# His-Lys

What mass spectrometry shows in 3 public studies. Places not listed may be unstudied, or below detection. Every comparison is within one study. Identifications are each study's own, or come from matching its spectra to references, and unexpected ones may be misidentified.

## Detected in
- jejunum lumen (Homo sapiens)  1 study
- A549 cells (Homo sapiens)  1 study
- A549 cells (Homo sapiens with Rickettsia parkeri)  1 study
- cecal contents (Mus musculus)  1 study
- cecal contents (Mus musculus with Eggerthella lenta)  1 study
- large intestine contents (Mus musculus)  1 study
- large intestine contents (Mus musculus with Eggerthella lenta)  1 study
- small intestine contents (Mus musculus)  1 study
- small intestine contents (Mus musculus with Eggerthella lenta)  1 study